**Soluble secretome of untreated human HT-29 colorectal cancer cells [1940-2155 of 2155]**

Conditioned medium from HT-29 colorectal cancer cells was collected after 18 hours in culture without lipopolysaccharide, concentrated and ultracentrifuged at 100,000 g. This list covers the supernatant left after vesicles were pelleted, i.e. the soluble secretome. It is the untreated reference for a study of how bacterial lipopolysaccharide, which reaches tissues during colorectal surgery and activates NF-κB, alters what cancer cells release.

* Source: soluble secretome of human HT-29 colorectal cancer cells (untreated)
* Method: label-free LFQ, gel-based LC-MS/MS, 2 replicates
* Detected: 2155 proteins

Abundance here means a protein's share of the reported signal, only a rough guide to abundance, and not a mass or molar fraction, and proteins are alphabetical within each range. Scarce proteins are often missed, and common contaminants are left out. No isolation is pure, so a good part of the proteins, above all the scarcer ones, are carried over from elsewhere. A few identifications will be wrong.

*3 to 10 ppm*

| Gene name | Description | Usual location |
| --- | --- | --- |
| AARSD1 | Alanyl-tRNA editing protein Aarsd1 | cytoplasm |
| ABCF1 | ATP-binding cassette sub-family F member 1 | cytoplasm and nucleus |
| ABR | Active breakpoint cluster region-related protein | cell projection and dendritic spine |
| ABRAXAS2 | BRISC complex subunit Abraxas 2 | cytoplasm and nucleus |
| ACIN1 | Apoptotic chromatin condensation inducer in the nucleus | nucleus and nucleoplasm |
| ACOT1/ACOT2 | Acyl-coenzyme A thioesterase 1 | cytoplasm and cytosol |
| ACOT13 | Acyl-coenzyme A thioesterase 13 | cytoplasm and cytosol |
| ACOT7 | Cytosolic acyl coenzyme A thioester hydrolase | cytoplasm and cytosol |
| ACOX1 | Peroxisomal acyl-coenzyme A oxidase 1 | peroxisome |
| ADAR | Double-stranded RNA-specific adenosine deaminase | cytoplasm and nucleus |
| ADRM1 | Proteasomal ubiquitin receptor ADRM1 | cytoplasm and nucleus |
| ALDH18A1 | Delta-1-pyrroline-5-carboxylate synthase | mitochondrion |
| ALDH3A1 | Aldehyde dehydrogenase, dimeric NADP-preferring | cytoplasm |
| AMPD2 | AMP deaminase 2 |  |
| ARFGEF1 | Brefeldin A-inhibited guanine nucleotide-exchange protein 1 | cytoplasm and perinuclear region |
| ARID1A | AT-rich interactive domain-containing protein 1A | nucleus |
| ARPIN | Arpin | cell projection and lamellipodium |
| ARSA | Arylsulfatase A | endoplasmic reticulum and lysosome |
| ASF1B | Histone chaperone ASF1B | nucleus and cytoplasm |
| ATF6 | Cyclic AMP-dependent transcription factor ATF-6 alpha | endoplasmic reticulum and Golgi |
| ATXN2L | Ataxin-2-like protein | membrane and cytoplasm |
| BAIAP2 | BAR/IMD domain-containing adapter protein 2 | cytoplasm and membrane |
| BAIAP2L1 | BAR/IMD domain-containing adapter protein 2-like 1 | cytoplasm and cytoskeleton |
| BIN1 | Myc box-dependent-interacting protein 1 | nucleus and cytoplasm |
| BLVRA | Biliverdin reductase A | cytoplasm and cytosol |
| BMP1/TLL2/TLL1 | Bone morphogenetic protein 1 | Golgi and secreted |
| CAMSAP3 | Calmodulin-regulated spectrin-associated protein 3 | cytoplasm and cytoskeleton |
| CASP6 | Caspase-6 | cytoplasm and nucleus |
| CCAR2 | Cell cycle and apoptosis regulator protein 2 | nucleus and cytoplasm |
| CCNH | Cyclin-H | nucleus |
| CDK2/CDK3/CDK15 | Cyclin-dependent kinase 2 | cytoplasm and cytoskeleton |
| CDON | Cell adhesion molecule-related/down-regulated by oncogenes | cell membrane |
| CIAO2A | Cytosolic iron-sulfur assembly component 2A | cytoplasm |
| CNOT3 | CCR4-NOT transcription complex subunit 3 | cytoplasm and nucleus |
| CNOT7 | CCR4-NOT transcription complex subunit 7 | nucleus and cytoplasm |
| COG4 | Conserved oligomeric Golgi complex subunit 4 | cytoplasm and cytosol |
| COG5 | Conserved oligomeric Golgi complex subunit 5 | cytoplasm and cytosol |
| COPG2 | Coatomer subunit gamma-2 | cytoplasm and cytosol |
| COX5B | Cytochrome c oxidase subunit 5B, mitochondrial | mitochondrion |
| CTNNBL1 | Beta-catenin-like protein 1 | nucleus and cytoplasm |
| CTSO | Cathepsin O | lysosome |
| CXCL16 | C-X-C motif chemokine 16 | cell membrane and secreted |
| DCXR | L-xylulose reductase | membrane |
| DDX46 | Probable ATP-dependent RNA helicase DDX46 | nucleus and cajal body |
| DIAPH2 | Protein diaphanous homolog 2 | cytoplasm and cytosol |
| DLST | Dihydrolipoyllysine-residue succinyltransferase component of 2-oxoglutarate dehydrogenase complex, mitochondrial | mitochondrion and nucleus |
| DR1 | Protein Dr1 | nucleus |
| ECE1 | Endothelin-converting enzyme 1 | cell membrane |
| ECHDC1 | Ethylmalonyl-CoA decarboxylase | cytoplasm and cytosol |
| EFL1 | Elongation factor-like GTPase 1 |  |
| EIF1AD | Probable RNA-binding protein EIF1AD | nucleus |
| EIF4G2 | Eukaryotic translation initiation factor 4 gamma 2 |  |
| ELP1 | Elongator complex protein 1 | cytoplasm and nucleus |
| EMD | Emerin | nucleus |
| ENAH/EVL | Protein enabled homolog | cytoplasm and cytoskeleton |
| ENDOD1 | Endonuclease domain-containing 1 protein | secreted |
| EPB41L1 | Band 4.1-like protein 1 | cytoplasm and cytoskeleton |
| EPN1 | Epsin-1 | cytoplasm and cell membrane |
| ESRP1 | Epithelial splicing regulatory protein 1 | nucleus |
| EVPL | Envoplakin | cell junction and desmosome |
| EXOSC5 | Exosome complex component RRP46 | nucleus and nucleolus |
| FAM98A | Protein FAM98A |  |
| FAM98B | Protein FAM98B | nucleus and cytoplasm |
| FBXO22 | F-box only protein 22 | cytoplasm and nucleus |
| FHL2 | Four and a half LIM domains protein 2 | cytoplasm and nucleus |
| GABPA | GA-binding protein alpha chain | nucleus |
| GATD1 | Glutamine amidotransferase-like class 1 domain-containing protein 1 | secreted and early endosome |
| GBP2 | Guanylate-binding protein 2 | cytoplasmic vesicle membrane and Golgi |
| GCC2 | GRIP and coiled-coil domain-containing protein 2 | cytoplasm and Golgi |
| GLCE | D-glucuronyl C5-epimerase | Golgi |
| GLYR1 | Cytokine-like nuclear factor N-PAC | nucleus and chromosome |
| GOLGB1 | Golgin subfamily B member 1 | Golgi |
| GRK2/GRK3 | Beta-adrenergic receptor kinase 1 | cytoplasm and cell membrane |
| GTF2A2 | Transcription initiation factor IIA subunit 2 | nucleus |
| HDGFL2/HDGFL3 | Hepatoma-derived growth factor-related protein 2 | nucleus and cytoplasm |
| HEPH | Hephaestin | basolateral cell membrane |
| HERC4 | Probable E3 ubiquitin-protein ligase HERC4 | cytoplasm and cytosol |
| HIKESHI | Protein Hikeshi | cytoplasm and cytosol |
| HPDL | 4-hydroxyphenylpyruvate dioxygenase-like protein | mitochondrion |
| HS6ST1/HS6ST3 | Heparan-sulfate 6-O-sulfotransferase 1 | membrane |
| IDS | Iduronate 2-sulfatase | lysosome |
| IGSF9 | Protein turtle homolog A | cell membrane and synapse |
| IK | Protein Red | nucleus and nucleoplasm |
| IPO11 | Importin-11 | cytoplasm and nucleus |
| IREB2 | Iron-responsive element-binding protein 2 | cytoplasm |
| IRF2BP2 | Interferon regulatory factor 2-binding protein 2 | cytoplasm and nucleus |
| KIF2A | Kinesin-like protein KIF2A | cytoplasm and cytoskeleton |
| KLC4/KLC3 | Kinesin light chain 4 | cytoplasm and cytoskeleton |
| LANCL2 | LanC-like protein 2 | nucleus and cytoplasm |
| LEO1 | RNA polymerase-associated protein LEO1 | nucleus |
| LMO7 | LIM domain only protein 7 |  |
| LRIG1 | Leucine-rich repeats and immunoglobulin-like domains protein 1 | cell membrane |
| LRP5 | Low-density lipoprotein receptor-related protein 5 | membrane and endoplasmic reticulum |
| MAD1L1 | Mitotic spindle assembly checkpoint protein MAD1 | nucleus and chromosome |
| MAN2A2 | Alpha-mannosidase 2x | Golgi |
| MAP4K4 | Mitogen-activated protein kinase kinase kinase kinase 4 | cytoplasm |
| MED20 | Mediator of RNA polymerase II transcription subunit 20 | nucleus |
| METTL1 | tRNA (guanine-N(7)-)-methyltransferase | nucleus |
| MMAB | Corrinoid adenosyltransferase MMAB | mitochondrion |
| MMS19 | MMS19 nucleotide excision repair protein homolog | nucleus and cytoplasm |
| MPI | Mannose-6-phosphate isomerase | cytoplasm |
| MRRF | Ribosome-recycling factor, mitochondrial | mitochondrion |
| MTA2 | Metastasis-associated protein MTA2 | nucleus |
| NCBP2 | Nuclear cap-binding protein subunit 2 | nucleus and cytoplasm |
| NCDN | Neurochondrin | cytoplasm and cytosol |
| NDNF | Protein NDNF | secreted |
| NDUFV2 | NADH dehydrogenase [ubiquinone] flavoprotein 2, mitochondrial | mitochondrion |
| NELFA | Negative elongation factor A | nucleus |
| NOL3 | Nucleolar protein 3 | nucleus and nucleolus |
| NUP98 | Nuclear pore complex protein Nup98-Nup96 | nucleus and nuclear pore complex |
| OAS3 | 2'-5'-oligoadenylate synthase 3 | cytoplasm and nucleus |
| OGA | Protein O-GlcNAcase | nucleus and cytoplasm |
| OGFOD3 | 2-oxoglutarate and iron-dependent oxygenase domain-containing protein 3 | membrane |
| OGFR | Opioid growth factor receptor | cytoplasm and nucleus |
| OPA1 | Dynamin-like GTPase OPA1, mitochondrial | mitochondrion |
| OSGEP | tRNA N6-adenosine threonylcarbamoyltransferase | cytoplasm and nucleus |
| P3H1 | Prolyl 3-hydroxylase 1 | endoplasmic reticulum and secreted |
| PAPSS1 | Bifunctional 3'-phosphoadenosine 5'-phosphosulfate synthase 1 |  |
| PAPSS2 | Bifunctional 3'-phosphoadenosine 5'-phosphosulfate synthase 2 |  |
| PGRMC2 | Membrane-associated progesterone receptor component 2 | membrane and nucleus |
| PHLDA2 | Pleckstrin homology-like domain family A member 2 | cytoplasm and membrane |
| PLA2R1 | Secretory phospholipase A2 receptor | cell membrane and secreted |
| PLXNA3/PLXNA4 | Plexin-A3 | cell membrane |
| POLR2D | DNA-directed RNA polymerase II subunit RPB4 | nucleus |
| POMP | Proteasome maturation protein | cytoplasm and cytosol |
| PPP2R5D | Serine/threonine-protein phosphatase 2A 56 kDa regulatory subunit delta isoform | cytoplasm and nucleus |
| PRKAR1A | cAMP-dependent protein kinase type I-alpha regulatory subunit | cell membrane |
| PROM2 | Prominin-2 | apical cell membrane and basolateral cell membrane |
| PRPF6 | Pre-mRNA-processing factor 6 | nucleus and nucleoplasm |
| PRPSAP2 | Phosphoribosyl pyrophosphate synthase-associated protein 2 |  |
| PSME4 | Proteasome activator complex subunit 4 | cytoplasm and cytosol |
| RASA1 | Ras GTPase-activating protein 1 | cytoplasm |
| RBBP5 | Retinoblastoma-binding protein 5 | nucleus |
| RBM39 | RNA-binding protein 39 | nucleus |
| RELA | Transcription factor p65 | nucleus and cytoplasm |
| RMDN3 | Regulator of microtubule dynamics protein 3 | mitochondrion and cytoplasm |
| RPP40 | Ribonuclease P protein subunit p40 | nucleus and nucleolus |
| SAMD9 | Sterile alpha motif domain-containing protein 9 | cytoplasm |
| SARG | Specifically androgen-regulated gene protein | cytoplasm |
| SEMA4C | Semaphorin-4C | postsynaptic density membrane and cytoplasmic vesicle |
| SEMA6B | Semaphorin-6B | cell membrane |
| SERPING1 | Plasma protease C1 inhibitor | secreted |
| SETD3 | Actin-histidine N-methyltransferase | cytoplasm and nucleus |
| SHTN1 | Shootin-1 | perikaryon and cell projection |
| SKIC3 | Superkiller complex protein 3 | cytoplasm and nucleus |
| SLK | STE20-like serine/threonine-protein kinase | cytoplasm |
| SMARCA4/SMARCA2 | SWI/SNF-related matrix-associated actin-dependent regulator of chromatin subfamily A member 4 | nucleus |
| SMARCC1 | SWI/SNF complex subunit SMARCC1 | nucleus and cytoplasm |
| SMC2 | Structural maintenance of chromosomes protein 2 | nucleus and cytoplasm |
| SMNDC1 | Survival of motor neuron-related-splicing factor 30 | nucleus and cajal body |
| SNW1 | SNW domain-containing protein 1 | nucleus |
| SNX1 | Sorting nexin-1 | endosome membrane and Golgi |
| SPIN1/SPIN3 | Spindlin-1 | nucleus and nucleolus |
| SRP72 | Signal recognition particle subunit SRP72 | cytoplasm and endoplasmic reticulum |
| SRSF11 | Serine/arginine-rich splicing factor 11 | nucleus |
| SRXN1 | Sulfiredoxin-1 | cytoplasm |
| STX12 | Syntaxin-12 | endosome membrane and Golgi |
| THOC1 | THO complex subunit 1 | nucleus and nucleoplasm |
| THOC3 | THO complex subunit 3 | nucleus |
| THRAP3 | Thyroid hormone receptor-associated protein 3 | nucleus and nucleoplasm |
| TM9SF2 | Transmembrane 9 superfamily member 2 | endosome membrane and Golgi |
| TOMM34 | Mitochondrial import receptor subunit TOM34 | cytoplasm and mitochondrion |
| TUBG1/TUBG2 | Tubulin gamma-1 chain | cytoplasm and cytoskeleton |
| UBE2G1 | Ubiquitin-conjugating enzyme E2 G1 |  |
| UCK2/UCK1 | Uridine-cytidine kinase 2 |  |
| UFL1 | E3 UFM1-protein ligase 1 | endoplasmic reticulum and cytoplasm |
| UFM1 | Ubiquitin-fold modifier 1 | nucleus and cytoplasm |
| UNC119B/UNC119 | Protein unc-119 homolog B | cell projection and cilium |
| USP15 | Ubiquitin carboxyl-terminal hydrolase 15 | cytoplasm and nucleus |
| VLDLR | Very low-density lipoprotein receptor | cell membrane and membrane |
| WDFY1 | WD repeat and FYVE domain-containing protein 1 | early endosome |
| WDR48 | WD repeat-containing protein 48 | nucleus and cytoplasm |
| XPO4 | Exportin-4 | cytoplasm and nucleus |
| XPO5 | Exportin-5 | nucleus and cytoplasm |
| XYLT2 | Xylosyltransferase 2 | Golgi and secreted |
| YBX3 | Y-box-binding protein 3 | cytoplasm and nucleus |
| ZFPL1 | Zinc finger protein-like 1 | Golgi |

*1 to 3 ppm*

| Symbol | Description | Usual location |
| --- | --- | --- |
| ACP3 | Prostatic acid phosphatase | secreted and cell membrane |
| CCNK | Cyclin-K | nucleus |
| CDK5RAP3 | CDK5 regulatory subunit-associated protein 3 | endoplasmic reticulum and cytoplasm |
| CHM | Rab proteins geranylgeranyltransferase component A 1 | cytoplasm and cytosol |
| CNOT10 | CCR4-NOT transcription complex subunit 10 | cytoplasm and nucleus |
| DHX8 | ATP-dependent RNA helicase DHX8 | nucleus |
| ELMO3 | Engulfment and cell motility protein 3 | cytoplasm |
| EPHA4 | Ephrin type-A receptor 4 | cell membrane and cell projection |
| EPS15L1 | Epidermal growth factor receptor substrate 15-like 1 | cell membrane and nucleus |
| FARP1 | FERM, ARHGEF and pleckstrin domain-containing protein 1 | cell membrane and synapse |
| FKBP10 | Peptidyl-prolyl cis-trans isomerase FKBP10 | endoplasmic reticulum |
| FKBP15 | FK506-binding protein 15 | cytoplasm and cell projection |
| GOLGA2/MTPAP | Golgin subfamily A member 2 | Golgi and endoplasmic reticulum |
| HELZ2 | 3'-5' exoribonuclease HELZ2 | cytoplasm |
| HYI | Putative hydroxypyruvate isomerase |  |
| IFIH1 | Interferon-induced helicase C domain-containing protein 1 | cytoplasm and nucleus |
| LSM1 | U6 snRNA-associated Sm-like protein LSm1 | cytoplasm and p-body |
| MAPKAPK3 | MAP kinase-activated protein kinase 3 | nucleus and cytoplasm |
| MRPL49 | Large ribosomal subunit protein mL49 | mitochondrion |
| MYBBP1A | Myb-binding protein 1A | cytoplasm and nucleus |
| NECTIN3 | Nectin-3 | cell membrane and postsynaptic cell membrane |
| NTN4 | Netrin-4 | secreted and extracellular space |
| NUP43 | Nucleoporin Nup43 | chromosome and centromere |
| NUP93 | Nuclear pore complex protein Nup93 | nucleus and nuclear pore complex |
| PTPN6 | Tyrosine-protein phosphatase non-receptor type 6 | cytoplasm and nucleus |
| RAB3GAP2 | Rab3 GTPase-activating protein non-catalytic subunit | cytoplasm and endoplasmic reticulum |
| RABGAP1/RABGAP1L | Rab GTPase-activating protein 1 | cytoplasm and cytosol |
| RIPK1 | Receptor-interacting serine/threonine-protein kinase 1 | cytoplasm and cell membrane |
| SP100 | Nuclear autoantigen Sp-100 | nucleus and pml body |
| SYMPK | Symplekin | cytoplasm and cytoskeleton |
| TBC1D4/TBC1D1 | TBC1 domain family member 4 | cytoplasm |
| TJP3 | Tight junction protein ZO-3 | cell membrane and cell junction |
| TNIK | TRAF2 and NCK-interacting protein kinase | nucleus and cytoplasm |
| TRMT1 | tRNA (guanine(26)-N(2))-dimethyltransferase | mitochondrion and nucleus |
| UPF2 | Regulator of nonsense transcripts 2 | cytoplasm and perinuclear region |
| VPS33A | Vacuolar protein sorting-associated protein 33A | cytoplasmic vesicle and late endosome membrane |
| VPS52 | Vacuolar protein sorting-associated protein 52 homolog | Golgi and endosome membrane |
| WASHC5 | WASH complex subunit 5 | cytoplasm and cytosol |

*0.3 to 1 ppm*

| Gene name | Name | Usual location |
| --- | --- | --- |
| PRPF39 | Pre-mRNA-processing factor 39 | nucleus |